# Soluble proteins in untreated municipal wastewater influent

Raw influent wastewater from three municipal treatment plants was split into soluble and particulate fractions by ultracentrifugation. The soluble fraction was concentrated, digested in gel with trypsin and analysed by shotgun mass spectrometry. Sewage carries proteins from human excreta and urine, from food waste and from microbes, so the identifications span many species.

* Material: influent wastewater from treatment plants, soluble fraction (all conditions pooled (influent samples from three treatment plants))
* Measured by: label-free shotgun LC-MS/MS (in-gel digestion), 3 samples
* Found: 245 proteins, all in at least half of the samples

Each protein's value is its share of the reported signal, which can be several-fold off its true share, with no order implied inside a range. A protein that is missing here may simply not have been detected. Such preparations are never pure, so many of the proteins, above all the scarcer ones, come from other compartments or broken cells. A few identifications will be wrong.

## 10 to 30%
* SERPINB14, Ovalbumin

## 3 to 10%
* ALB
* ALPI
* AMY1A
* AMY2A
* CPA1
* FCGBP
* MGAM
* SERPINA1

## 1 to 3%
* ALB, Albumin from Oryctolagus cuniculus
* ANPEP, Aminopeptidase N from Homo sapiens
* AZGP1, Zinc-alpha-2-glycoprotein from Homo sapiens
* CDHR2, Cadherin-related family member 2 from Homo sapiens
* groEL, Chaperonin GroEL from Verminephrobacter eiseniae
* P02789, Ovotransferrin from Gallus gallus
* SERPINB14B, Ovalbumin-related protein Y from Gallus gallus

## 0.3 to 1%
* ACE, Angiotensin-converting enzyme from Homo sapiens
* ALB, Albumin from Ovis aries
* ALB, Albumin from Felis catus
* ALB, Albumin from Gallus gallus
* Amy2, Pancreatic alpha-amylase from Rattus norvegicus
* BANGLUC, Glucan endo-1,3-beta-glucosidase from Musa acuminata
* CA1, Carbonic anhydrase 1 from Homo sapiens
* CEACAM5, Cell adhesion molecule CEACAM5 from Homo sapiens
* CKM, Creatine kinase M-type from Gallus gallus
* CPB1, Carboxypeptidase B from Homo sapiens
* DPEP1, Dipeptidase 1 from Homo sapiens
* DPP4, Dipeptidyl peptidase 4 from Homo sapiens
* gdh, NADP-specific glutamate dehydrogenase from Corynebacterium glutamicum
* groEL, Chaperonin GroEL from Polynucleobacter asymbioticus
* groEL, Chaperonin GroEL from Delftia acidovorans
* katA, Catalase from Campylobacter jejuni
* katA, Catalase from Haemophilus influenzae
* lpdG, Dihydrolipoyl dehydrogenase from Pseudomonas putida
* MEP1A, Meprin A subunit alpha from Homo sapiens
* MEP1B, Meprin A subunit beta from Homo sapiens
* NAALADL1, Aminopeptidase NAALADL1 from Homo sapiens
* PIGR, Polymeric immunoglobulin receptor from Homo sapiens
* SELENBP1, Methanethiol oxidase from Homo sapiens
* SERPINB6, Serpin B6 from Homo sapiens
* SI, Sucrase-isomaltase, intestinal from Homo sapiens
* TF, Serotransferrin from Homo sapiens
* TMPRSS15, Enteropeptidase from Homo sapiens
* UMOD, Uromodulin from Homo sapiens

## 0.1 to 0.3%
* ACP3, Prostatic acid phosphatase from Homo sapiens
* Alb, Albumin from Mus musculus
* Amy1, Alpha-amylase 1 from Mus musculus
* CDHR5, Cadherin-related family member 5 from Homo sapiens
* CEACAM1, Cell adhesion molecule CEACAM1 from Homo sapiens
* CELA3A, Chymotrypsin-like elastase family member 3A from Homo sapiens
* CELA3B, Chymotrypsin-like elastase family member 3B from Homo sapiens
* davT, 5-aminovalerate aminotransferase DavT from Pseudomonas putida
* eno, Enolase from Lachnospira eligens
* eno, Enolase from Streptococcus suis
* ENPP7, Ectonucleotide pyrophosphatase/phosphodiesterase family member 7 from Homo sapiens
* gap, Glyceraldehyde-3-phosphate dehydrogenase from Streptococcus pyogenes
* gdh, NAD-specific glutamate dehydrogenase from Clostridium symbiosum
* GDH, NADP-specific glutamate dehydrogenase from Tuber borchii
* gdhA, NADP-specific glutamate dehydrogenase from Escherichia coli
* gdhA, Glutamate dehydrogenase from Bacteroides thetaiotaomicron
* gdhB, NAD-specific glutamate dehydrogenase from Bacteroides fragilis
* glnA, Glutamine synthetase from Pseudomonas taetrolens
* gltA, Citrate synthase from Bartonella bacilliformis
* GP2, Pancreatic secretory granule membrane major glycoprotein GP2 from Homo sapiens
* groEL, Chaperonin GroEL from Aromatoleum aromaticum
* groEL, Chaperonin GroEL from Nitrosococcus oceani
* groEL, Chaperonin GroEL from Bdellovibrio bacteriovorus
* IGHA1, Immunoglobulin heavy constant alpha 1 from Homo sapiens
* IGHG2, Immunoglobulin heavy constant gamma 2 from Homo sapiens
* IGKC, Immunoglobulin kappa constant from Homo sapiens
* KLK1, Kallikrein-1 from Homo sapiens
* KRT10, Keratin, type I cytoskeletal 10 from Homo sapiens
* KRT9, Keratin, type I cytoskeletal 9 from Homo sapiens
* MDL2, (R)-mandelonitrile lyase 2 from Prunus dulcis
* ORM1, Alpha-1-acid glycoprotein 1 from Homo sapiens
* P0DOX2, Immunoglobulin alpha-2 heavy chain from Homo sapiens
* P29599, Subtilisin BL from Lederbergia lenta
* P93692, Serpin-Z2B from Triticum aestivum
* pckA, Phosphoenolpyruvate carboxykinase (ATP) from Parabacteroides distasonis
* SERPINA3, Alpha-1-antichymotrypsin from Homo sapiens
* SERPINB1, Leukocyte elastase inhibitor from Homo sapiens
* XPNPEP2, Xaa-Pro aminopeptidase 2 from Homo sapiens
* xylA, Xylose isomerase from Bifidobacterium adolescentis

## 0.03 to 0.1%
* A2M, Alpha-2-macroglobulin from Homo sapiens
* ALDOA, Fructose-bisphosphate aldolase A from Oryctolagus cuniculus
* AMY2B, Alpha-amylase 2B from Homo sapiens
* BLMH, Bleomycin hydrolase from Homo sapiens
* bsr, Broad specificity amino-acid racemase from Aeromonas hydrophila
* CAT, Catalase from Homo sapiens
* CDH1, Cadherin-1 from Homo sapiens
* CDH17, Cadherin-17 from Homo sapiens
* CEACAM6, Cell adhesion molecule CEACAM6 from Homo sapiens
* CELA2A, Chymotrypsin-like elastase family member 2A from Homo sapiens
* CLCA1, Calcium-activated chloride channel regulator 1 from Homo sapiens
* CTRC, Chymotrypsin-C from Homo sapiens
* CUZD1, CUB and zona pellucida-like domain-containing protein 1 from Homo sapiens
* DMBT1, Scavenger receptor cysteine-rich domain-containing protein DMBT1 from Homo sapiens
* DNASE1, Deoxyribonuclease-1 from Homo sapiens
* eno, Enolase from Bifidobacterium adolescentis
* eno, Enolase from Moorella thermoacetica
* eno, Enolase from Bacteroides fragilis
* eno, Enolase from Methylibium petroleiphilum
* ENO, Enolase from Schistosoma mansoni
* eno, Enolase from Aliarcobacter butzleri
* ENO1, Alpha-enolase from Anas platyrhynchos
* ENO3, Beta-enolase from Gallus gallus
* exaA, Quinoprotein ethanol dehydrogenase from Pseudomonas aeruginosa
* fhs, Formate--tetrahydrofolate ligase from Rhizobium etli
* Flnc, Filamin-C from Rattus norvegicus
* gapA, Glyceraldehyde-3-phosphate dehydrogenase from Salmonella typhimurium
* GAPDH, Glyceraldehyde-3-phosphate dehydrogenase from Homo sapiens
* GDHA, NADP-specific glutamate dehydrogenase from Schwanniomyces occidentalis
* glcB, Malate synthase G from Pseudomonas fluorescens
* glcB1, Malate synthase G 1 from Pseudomonas syringae
* gltA, Citrate synthase from Pseudomonas aeruginosa
* groEL, Chaperonin GroEL from Polaromonas sp.
* H2N0D4, Alpha-amylase from Oryzias latipes
* hcp, Hydroxylamine reductase from Fusobacterium nucleatum
* hcp, Hydroxylamine reductase from Desulfitobacterium hafniense
* hcp, Hydroxylamine reductase from Chloroherpeton thalassium
* hcp, Hydroxylamine reductase from Clostridium tetani
* hcp, Hydroxylamine reductase from Acetivibrio thermocellus
* IGHM, Immunoglobulin heavy constant mu from Homo sapiens
* IGKV2-40, Immunoglobulin kappa variable 2-40 from Homo sapiens
* ilvC, Ketol-acid reductoisomerase (NADP(+)) from Aliarcobacter butzleri
* KRT2, Keratin, type II cytoskeletal 2 epidermal from Homo sapiens
* LGALS3BP, Galectin-3-binding protein from Homo sapiens
* metK, S-adenosylmethionine synthase from Flavobacterium johnsoniae
* MME, Neprilysin from Homo sapiens
* MUC2, Mucin-2 from Homo sapiens
* nosZ, Nitrous-oxide reductase from Cupriavidus necator
* ORM2, Alpha-1-acid glycoprotein 2 from Homo sapiens
* P01005, Ovomucoid from Gallus gallus
* P28269, Omega-amino acid--pyruvate aminotransferase from Pseudomonas putida
* P28998, NADP-specific glutamate dehydrogenase from Chlorella sorokiniana
* P93693, Serpin-Z1B from Triticum aestivum
* PA2634, Isocitrate lyase from Pseudomonas aeruginosa
* PAZ1, Serpin-Z4 from Hordeum vulgare
* pckA, Phosphoenolpyruvate carboxykinase (ATP) from Lachnospira eligens
* pyrC, Dihydroorotase from Pseudomonas paraeruginosa
* pyrC, Dihydroorotase from Acidovorax sp.
* pyrC, Dihydroorotase from Aliivibrio salmonicida
* pyrC, Dihydroorotase from Acinetobacter baylyi
* SMPDL3A, Cyclic GMP-AMP phosphodiesterase SMPDL3A from Homo sapiens
* TF, Serotransferrin from Equus caballus
* ureC, Urease subunit alpha from Photorhabdus laumondii
* uxaC, Uronate isomerase from Bacteroides thetaiotaomicron
* uxaC, Uronate isomerase from Lachnospira eligens
* VASN, Vasorin from Homo sapiens
* xylA, Xylose isomerase from Ruminococcus flavefaciens
* xylA, Xylose isomerase from Phocaeicola vulgatus

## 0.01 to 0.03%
* ADA, Adenosine deaminase from Homo sapiens
* ahcY, Adenosylhomocysteinase from Pseudomonas fluorescens
* AMBP, Protein AMBP from Homo sapiens
* ANPEP, Aminopeptidase N from Canis lupus
* araA, L-arabinose isomerase from Aeromonas hydrophila
* araA, L-arabinose isomerase from Bacteroides thetaiotaomicron
* ARSA, Arylsulfatase A from Homo sapiens
* BLA_1483, Probable phosphoketolase from Bifidobacterium animalis
* BMY1, Beta-amylase from Hordeum vulgare
* C3, Complement C3 from Homo sapiens
* eno, Enolase from Mycobacteroides abscessus
* ENO, Enolase from Eimeria tenella
* eno, Enolase from Clostridium botulinum
* eno, Enolase from Cupriavidus taiwanensis
* ENO3, Beta-enolase from Homo sapiens
* ENO3, Beta-enolase from Salmo salar
* ENPEP, Glutamyl aminopeptidase from Homo sapiens
* EUBREC_1565, UPF0210 protein EUBREC_1565 from Agathobacter rectalis
* GAPC, Glyceraldehyde-3-phosphate dehydrogenase, cytosolic from Leishmania mexicana
* gltA, Citrate synthase from Acinetobacter calcoaceticus
* glyA, Serine hydroxymethyltransferase from Variovorax paradoxus
* GOT1, Aspartate aminotransferase, cytoplasmic from Gallus gallus
* groEL, Chaperonin GroEL from Rhizobium leguminosarum
* groEL, Chaperonin GroEL from Saccharophagus degradans
* groEL1, Chaperonin GroEL 1 from Albidiferax ferrireducens
* groEL1, Chaperonin GroEL 1 from Syntrophus aciditrophicus
* groEL2, Chaperonin GroEL 2 from Escherichia coli
* hcp, Hydroxylamine reductase from Nitratidesulfovibrio vulgaris
* hcp, Hydroxylamine reductase from Porphyromonas gingivalis
* ilvC, Ketol-acid reductoisomerase (NADP(+)) from Rhodopseudomonas palustris
* ilvC, Ketol-acid reductoisomerase (NADP(+)) from Rippkaea orientalis
* ilvC, Ketol-acid reductoisomerase (NADP(+)) from Sulfurimonas denitrificans
* ITLN1, Intelectin-1 from Homo sapiens
* katA, Catalase from Aliivibrio fischeri
* lamB2, Maltoporin 2 from Aeromonas salmonicida
* LRG1, Leucine-rich alpha-2-glycoprotein from Homo sapiens
* metY, O-acetyl-L-homoserine sulfhydrylase from Leptospira meyeri
* NAGLU, Alpha-N-acetylglucosaminidase from Homo sapiens
* napA, Periplasmic nitrate reductase from Aeromonas salmonicida
* NCSTN, Nicastrin from Homo sapiens
* ODHCY, Hemocyanin G-type, units Oda to Odg from Enteroctopus dofleini
* P0DOX5, Immunoglobulin gamma-1 heavy chain from Homo sapiens
* P12725, Alpha-1-antiproteinase from Ovis aries
* P19571, Glucan 1,4-alpha-maltohexaosidase from Bacillus sp.
* P20740, Ovostatin from Gallus gallus
* P28724, NADP-specific glutamate dehydrogenase from Giardia intestinalis
* P83053, Pancreatic alpha-amylase from Struthio camelus
* pchF, 4-cresol dehydrogenase [hydroxylating] flavoprotein subunit from Pseudomonas putida
* pckA, Phosphoenolpyruvate carboxykinase (ATP) from Selenomonas ruminantium
* pckA, Phosphoenolpyruvate carboxykinase (ATP) from Agathobacter rectalis
* pgi, Glucose-6-phosphate isomerase from Aeromonas hydrophila
* PGIP, Polygalacturonase inhibitor from Pyrus communis
* pnp, Polyribonucleotide nucleotidyltransferase from Paracidovorax citrulli
* pyrC, Dihydroorotase from Ectopseudomonas mendocina
* pyrC, Dihydroorotase from Delftia acidovorans
* Q02173, M-protein, striated muscle from Gallus gallus
* Q9ST57, Serpin-Z2A from Triticum aestivum
* Q9ST58, Serpin-Z1C from Triticum aestivum
* rhaA, L-rhamnose isomerase from Bacteroides thetaiotaomicron
* serC, Phosphoserine aminotransferase from Phocaeicola vulgatus
* SERPINB3, Serpin B3 from Homo sapiens
* SERPINB4, Serpin B4 from Homo sapiens
* SGSH, N-sulphoglucosamine sulphohydrolase from Homo sapiens
* tpiA, Triosephosphate isomerase from Phocaeicola vulgatus
* TREH, Trehalase from Homo sapiens
* Ttn, Titin from Mus musculus
* uxaC, Uronate isomerase from Phocaeicola vulgatus

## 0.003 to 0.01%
* A5HII1, Actinidain from Actinidia deliciosa
* ALB, Albumin from Canis lupus
* Amy2a5, Pancreatic alpha-amylase 2a5 from Mus musculus
* araA, L-arabinose isomerase from Phocaeicola vulgatus
* atpA, ATP synthase subunit alpha from Verminephrobacter eiseniae
* Ca3, Carbonic anhydrase 3 from Mus musculus
* eno, Enolase from Polaromonas naphthalenivorans
* eno, Enolase from Listeria welshimeri
* ENPP3, Ectonucleotide pyrophosphatase/phosphodiesterase family member 3 from Homo sapiens
* FOLH1, Glutamate carboxypeptidase 2 from Homo sapiens
* GAPDH, Glyceraldehyde-3-phosphate dehydrogenase from Columba livia
* groEL, Chaperonin GroEL from Nitrosomonas eutropha
* groEL, Chaperonin GroEL from Acidovorax ebreus
* hcp2, Hydroxylamine reductase 2 from Clostridium acetobutylicum
* katA, Catalase from Nitratidesulfovibrio vulgaris
* katG, Catalase-peroxidase from Xanthomonas campestris
* LAP3, Cytosol aminopeptidase from Homo sapiens
* nosZ, Nitrous-oxide reductase from Stutzerimonas stutzeri
* nosZ, Nitrous-oxide reductase from Ralstonia nicotianae
* P56826, Hemocyanin, units G and H from Sepia officinalis
* PGK1, Phosphoglycerate kinase 1 from Pan troglodytes
* VNN1, Pantetheinase from Homo sapiens
* xylA, Xylose isomerase from Bacteroides thetaiotaomicron

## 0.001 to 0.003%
* CPO, Carboxypeptidase O from Homo sapiens
* fadB, Fatty acid oxidation complex subunit alpha from Acinetobacter baylyi
* SERPINB14, Ovalbumin from Meleagris gallopavo
* TAP1, Suberization-associated anionic peroxidase 1 from Solanum lycopersicum

Chicken egg white ovalbumin leads the list, followed by human serum proteins such as alpha-1-antitrypsin and albumin and by digestive enzymes of the pancreas and gut brush border, including maltase-glucoamylase, pancreatic amylase, carboxypeptidase A1 and intestinal alkaline phosphatase. Uromodulin points to a urinary contribution, and bacterial chaperonins and dehydrogenases are also present. Species assignment by sequence match is approximate for conserved proteins, so albumin and similar proteins appear as several separate entries from different animals.